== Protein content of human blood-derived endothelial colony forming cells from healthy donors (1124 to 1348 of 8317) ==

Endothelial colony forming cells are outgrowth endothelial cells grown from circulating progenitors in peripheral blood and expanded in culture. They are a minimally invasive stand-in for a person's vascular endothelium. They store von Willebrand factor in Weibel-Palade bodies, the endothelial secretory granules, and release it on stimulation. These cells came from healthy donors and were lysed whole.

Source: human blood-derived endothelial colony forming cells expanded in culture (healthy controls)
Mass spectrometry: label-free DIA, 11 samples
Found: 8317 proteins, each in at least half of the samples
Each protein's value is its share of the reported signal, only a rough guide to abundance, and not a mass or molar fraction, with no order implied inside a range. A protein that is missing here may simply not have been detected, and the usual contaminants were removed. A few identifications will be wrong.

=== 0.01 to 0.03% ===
{"Gene": "ABCE1", "Protein id": "P61221"}
{"Gene": "ACAA1", "Protein id": "P09110"}
{"Gene": "ACO1", "Protein id": "P21399"}
{"Gene": "ADAM10", "Protein id": "O14672"}
{"Gene": "AIP", "Protein id": "O00170"}
{"Gene": "AKR7A2", "Protein id": "O43488"}
{"Gene": "ALDH9A1", "Protein id": "P49189"}
{"Gene": "ALDOC", "Protein id": "P09972"}
{"Gene": "ANXA11", "Protein id": "P50995"}
{"Gene": "AP1B1", "Protein id": "Q10567"}
{"Gene": "AP3S1", "Protein id": "Q92572"}
{"Gene": "ARF5", "Protein id": "P84085"}
{"Gene": "ARHGAP1", "Protein id": "Q07960"}
{"Gene": "ARHGAP17", "Protein id": "Q68EM7"}
{"Gene": "ARL8B", "Protein id": "Q9NVJ2"}
{"Gene": "ATP5MK", "Protein id": "Q96IX5"}
{"Gene": "ATP5PF", "Protein id": "P18859"}
{"Gene": "ATP6V1G1", "Protein id": "O75348"}
{"Gene": "BLVRA", "Protein id": "P53004"}
{"Gene": "BLVRB", "Protein id": "P30043"}
{"Gene": "BMX", "Protein id": "P51813"}
{"Gene": "BNIP1", "Protein id": "Q12981"}
{"Gene": "BPNT1", "Protein id": "O95861"}
{"Gene": "C1QTNF5", "Protein id": "Q9BXJ0"}
{"Gene": "CASP7", "Protein id": "P55210"}
{"Gene": "CAT", "Protein id": "P04040"}
{"Gene": "CAV2", "Protein id": "P51636"}
{"Gene": "CAVIN3", "Protein id": "Q969G5"}
{"Gene": "CBR1", "Protein id": "P16152"}
{"Gene": "CCT6B", "Protein id": "Q92526"}
{"Gene": "CD47", "Protein id": "Q08722"}
{"Gene": "CEPT1", "Protein id": "Q9Y6K0"}
{"Gene": "CHMP2A", "Protein id": "O43633"}
{"Gene": "CNOT1", "Protein id": "A5YKK6"}
{"Gene": "CNP", "Protein id": "P09543"}
{"Gene": "COMT", "Protein id": "P21964"}
{"Gene": "COPS8", "Protein id": "Q99627"}
{"Gene": "CPPED1", "Protein id": "Q9BRF8"}
{"Gene": "CSNK1A1", "Protein id": "P48729"}
{"Gene": "CSTF2/CSTF2T", "Protein id": "P33240"}
{"Gene": "CTPS1", "Protein id": "P17812"}
{"Gene": "CZIB", "Protein id": "Q9NWV4"}
{"Gene": "DAD1", "Protein id": "P61803"}
{"Gene": "DBNL", "Protein id": "Q9UJU6"}
{"Gene": "DCP1A", "Protein id": "Q9NPI6"}
{"Gene": "DENR", "Protein id": "O43583"}
{"Gene": "DHX36", "Protein id": "Q9H2U1"}
{"Gene": "DNAJA1", "Protein id": "P31689"}
{"Gene": "DNAJC8", "Protein id": "O75937"}
{"Gene": "DNM2", "Protein id": "P50570"}
{"Gene": "DNPH1", "Protein id": "O43598"}
{"Gene": "DPP7", "Protein id": "Q9UHL4"}
{"Gene": "DYNC1LI1", "Protein id": "Q9Y6G9"}
{"Gene": "ECE1", "Protein id": "P42892"}
{"Gene": "EEA1", "Protein id": "Q15075"}
{"Gene": "EFTUD2", "Protein id": "Q15029"}
{"Gene": "EIF3D", "Protein id": "O15371"}
{"Gene": "EIF3G", "Protein id": "O75821"}
{"Gene": "EIF3L", "Protein id": "Q9Y262"}
{"Gene": "EIF4A2", "Protein id": "Q14240"}
{"Gene": "EIF5B", "Protein id": "O60841"}
{"Gene": "EIF6", "Protein id": "P56537"}
{"Gene": "ENSA", "Protein id": "O43768"}
{"Gene": "ENTPD1", "Protein id": "P49961"}
{"Gene": "EPB41L2", "Protein id": "O43491"}
{"Gene": "EPB41L3", "Protein id": "Q9Y2J2"}
{"Gene": "EPHA2", "Protein id": "P29317"}
{"Gene": "ERC1", "Protein id": "Q8IUD2"}
{"Gene": "EXOC1", "Protein id": "Q9NV70"}
{"Gene": "EXOC4", "Protein id": "Q96A65"}
{"Gene": "FAM98B", "Protein id": "Q52LJ0"}
{"Gene": "FARSA", "Protein id": "Q9Y285"}
{"Gene": "FARSB", "Protein id": "Q9NSD9"}
{"Gene": "FHL2", "Protein id": "Q14192"}
{"Gene": "FLII", "Protein id": "Q13045"}
{"Gene": "FLOT2", "Protein id": "Q14254"}
{"Gene": "GAN", "Protein id": "Q9H2C0"}
{"Gene": "GART", "Protein id": "P22102"}
{"Gene": "GCN1", "Protein id": "Q92616"}
{"Gene": "GET3", "Protein id": "O43681"}
{"Gene": "GFUS", "Protein id": "Q13630"}
{"Gene": "GLG1", "Protein id": "Q92896"}
{"Gene": "GLS", "Protein id": "O94925"}
{"Gene": "GNAQ", "Protein id": "P50148"}
{"Gene": "GNAS", "Protein id": "P63092"}
{"Gene": "GPX4", "Protein id": "P36969"}
{"Gene": "GRHPR", "Protein id": "Q9UBQ7"}
{"Gene": "GRPEL1", "Protein id": "Q9HAV7"}
{"Gene": "GSTK1", "Protein id": "Q9Y2Q3"}
{"Gene": "HEBP2", "Protein id": "Q9Y5Z4"}
{"Gene": "HIBCH", "Protein id": "Q6NVY1"}
{"Gene": "HNRNPAB", "Protein id": "Q99729"}
{"Gene": "HPRT1", "Protein id": "P00492"}
{"Gene": "IARS2", "Protein id": "Q9NSE4"}
{"Gene": "IDE", "Protein id": "P14735"}
{"Gene": "IDI1", "Protein id": "Q13907"}
{"Gene": "IFI16", "Protein id": "Q16666"}
{"Gene": "IGF2BP2", "Protein id": "Q9Y6M1"}
{"Gene": "INPP5D", "Protein id": "Q92835"}
{"Gene": "INTS3", "Protein id": "Q68E01"}
{"Gene": "IPO4", "Protein id": "Q8TEX9"}
{"Gene": "IPO7", "Protein id": "O95373"}
{"Gene": "ISYNA1", "Protein id": "Q9NPH2"}
{"Gene": "ITGA6", "Protein id": "P23229"}
{"Gene": "JPT2", "Protein id": "Q9H910"}
{"Gene": "KPNA6", "Protein id": "O60684"}
{"Gene": "KTN1", "Protein id": "Q86UP2"}
{"Gene": "KYAT3", "Protein id": "Q6YP21"}
{"Gene": "LETM1", "Protein id": "O95202"}
{"Gene": "LSM7", "Protein id": "Q9UK45"}
{"Gene": "LUC7L2", "Protein id": "Q9Y383"}
{"Gene": "MAOA", "Protein id": "P21397"}
{"Gene": "MAP1S", "Protein id": "Q66K74"}
{"Gene": "MAP2K1", "Protein id": "Q02750"}
{"Gene": "MCTS1", "Protein id": "Q9ULC4"}
{"Gene": "MT-ATP6", "Protein id": "P00846"}
{"Gene": "NAE1", "Protein id": "Q13564"}
{"Gene": "NAP1L4", "Protein id": "Q99733"}
{"Gene": "NDRG1", "Protein id": "Q92597"}
{"Gene": "NDUFA10", "Protein id": "O95299"}
{"Gene": "NDUFA5", "Protein id": "Q16718"}
{"Gene": "NDUFA8", "Protein id": "P51970"}
{"Gene": "NDUFB11", "Protein id": "Q9NX14"}
{"Gene": "NDUFB8", "Protein id": "O95169"}
{"Gene": "NDUFS1", "Protein id": "P28331"}
{"Gene": "NEU1", "Protein id": "Q99519"}
{"Gene": "NIBAN2", "Protein id": "Q96TA1"}
{"Gene": "NMRAL1", "Protein id": "Q9HBL8"}
{"Gene": "NOS3", "Protein id": "P29474"}
{"Gene": "NRP1", "Protein id": "O14786"}
{"Gene": "NUDT5", "Protein id": "Q9UKK9"}
{"Gene": "OGDH", "Protein id": "Q02218"}
{"Gene": "PACS1", "Protein id": "Q6VY07"}
{"Gene": "PACSIN2", "Protein id": "Q9UNF0"}
{"Gene": "PAPSS1", "Protein id": "O43252"}
{"Gene": "PARVA", "Protein id": "Q9NVD7"}
{"Gene": "PCDH1", "Protein id": "Q08174"}
{"Gene": "PDAP1", "Protein id": "Q13442"}
{"Gene": "PDHA1", "Protein id": "P08559"}
{"Gene": "PFDN1", "Protein id": "O60925"}
{"Gene": "PFDN5", "Protein id": "Q99471"}
{"Gene": "PGM3", "Protein id": "O95394"}
{"Gene": "PITRM1", "Protein id": "Q5JRX3"}
{"Gene": "PLPBP", "Protein id": "O94903"}
{"Gene": "PLXND1", "Protein id": "Q9Y4D7"}
{"Gene": "PNPO", "Protein id": "Q9NVS9"}
{"Gene": "POLD1", "Protein id": "P28340"}
{"Gene": "PPA2", "Protein id": "Q9H2U2"}
{"Gene": "PPP1R14B", "Protein id": "Q96C90"}
{"Gene": "PPP2CA", "Protein id": "P67775"}
{"Gene": "PPP2R2A", "Protein id": "P63151"}
{"Gene": "PPT1", "Protein id": "P50897"}
{"Gene": "PREP", "Protein id": "P48147"}
{"Gene": "PRKAR2A", "Protein id": "P13861"}
{"Gene": "PRMT5", "Protein id": "O14744"}
{"Gene": "PRPF19", "Protein id": "Q9UMS4"}
{"Gene": "PRPF8", "Protein id": "Q6P2Q9"}
{"Gene": "PSMB5", "Protein id": "P28074"}
{"Gene": "PSMB6", "Protein id": "P28072"}
{"Gene": "PSMD14", "Protein id": "O00487"}
{"Gene": "PSMD9", "Protein id": "O00233"}
{"Gene": "PTK2", "Protein id": "Q05397"}
{"Gene": "PTPA", "Protein id": "Q15257"}
{"Gene": "PTPN1", "Protein id": "P18031"}
{"Gene": "PYGB", "Protein id": "P11216"}
{"Gene": "QKI", "Protein id": "Q96PU8"}
{"Gene": "RAB1C/RAB1B", "Protein id": "Q92928"}
{"Gene": "RAB2A/RAB2B", "Protein id": "P61019"}
{"Gene": "RAD23A", "Protein id": "P54725"}
{"Gene": "RAI14", "Protein id": "Q9P0K7"}
{"Gene": "RALB", "Protein id": "P11234"}
{"Gene": "RBM4B/RBM4", "Protein id": "Q9BQ04"}
{"Gene": "RBM8A", "Protein id": "Q9Y5S9"}
{"Gene": "RCC2", "Protein id": "Q9P258"}
{"Gene": "RHOG", "Protein id": "P84095"}
{"Gene": "RMDN3", "Protein id": "Q96TC7"}
{"Gene": "RPA2", "Protein id": "P15927"}
{"Gene": "RSL1D1", "Protein id": "O76021"}
{"Gene": "SCCPDH", "Protein id": "Q8NBX0"}
{"Gene": "SEC24D", "Protein id": "O94855"}
{"Gene": "SELENOF", "Protein id": "O60613"}
{"Gene": "SEPTIN9", "Protein id": "Q9UHD8"}
{"Gene": "SERPINB1", "Protein id": "P30740"}
{"Gene": "SF3A1", "Protein id": "Q15459"}
{"Gene": "SLC25A1", "Protein id": "P53007"}
{"Gene": "SLK", "Protein id": "Q9H2G2"}
{"Gene": "SMAP", "Protein id": "O00193"}
{"Gene": "SNRPA1", "Protein id": "P09661"}
{"Gene": "SNRPD1", "Protein id": "P62314"}
{"Gene": "SORBS3", "Protein id": "O60504"}
{"Gene": "SPR", "Protein id": "P35270"}
{"Gene": "SQSTM1", "Protein id": "Q13501"}
{"Gene": "SRSF10", "Protein id": "O75494"}
{"Gene": "STRAP", "Protein id": "Q9Y3F4"}
{"Gene": "STX7", "Protein id": "O15400"}
{"Gene": "TFPI", "Protein id": "P10646"}
{"Gene": "TFPI2", "Protein id": "P48307"}
{"Gene": "TFRC", "Protein id": "P02786"}
{"Gene": "THRAP3", "Protein id": "Q9Y2W1"}
{"Gene": "TIMM13", "Protein id": "Q9Y5L4"}
{"Gene": "TIMM9", "Protein id": "Q9Y5J7"}
{"Gene": "TM9SF3", "Protein id": "Q9HD45"}
{"Gene": "TMED5", "Protein id": "Q9Y3A6"}
{"Gene": "TMEM33", "Protein id": "P57088"}
{"Gene": "TMX1", "Protein id": "Q9H3N1"}
{"Gene": "TOMM40", "Protein id": "O96008"}
{"Gene": "TOP1", "Protein id": "P11387"}
{"Gene": "TPR", "Protein id": "P12270"}
{"Gene": "TRAPPC3", "Protein id": "O43617"}
{"Gene": "TRIM25", "Protein id": "Q14258"}
{"Gene": "UBE2M", "Protein id": "P61081"}
{"Gene": "UBE2V2", "Protein id": "Q15819"}
{"Gene": "UBXN6", "Protein id": "Q9BZV1"}
{"Gene": "UGGT1", "Protein id": "Q9NYU2"}
{"Gene": "UHRF2", "Protein id": "Q96PU4"}
{"Gene": "UPF1", "Protein id": "Q92900"}
{"Gene": "UQCRH", "Protein id": "P07919"}
{"Gene": "UQCRQ", "Protein id": "O14949"}
{"Gene": "UROD", "Protein id": "P06132"}
{"Gene": "VAMP3", "Protein id": "Q15836"}
{"Gene": "WASF2", "Protein id": "Q9Y6W5"}
{"Gene": "XPO1", "Protein id": "O14980"}
{"Gene": "ZMPSTE24", "Protein id": "O75844"}
{"Gene": "ZNF512", "Protein id": "Q96ME7"}
{"Gene": "ZRANB2", "Protein id": "O95218"}